Title: Syntrophin beta 2 (SNTB2) in Canis lupus [A0A8I3N2P8]

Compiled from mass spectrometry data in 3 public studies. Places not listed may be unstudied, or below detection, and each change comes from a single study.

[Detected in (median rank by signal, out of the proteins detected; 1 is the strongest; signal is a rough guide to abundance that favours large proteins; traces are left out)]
• endothelial colony-forming cells	no. 1300 of 7200 (1 study)
• mammary tumor	no. 710 of 2000 (1 study)

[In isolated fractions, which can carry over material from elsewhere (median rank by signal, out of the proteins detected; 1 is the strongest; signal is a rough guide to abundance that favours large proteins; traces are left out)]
• dog uterine stromal cells, extracellular vesicles	no. 210 of 2200 (1 study)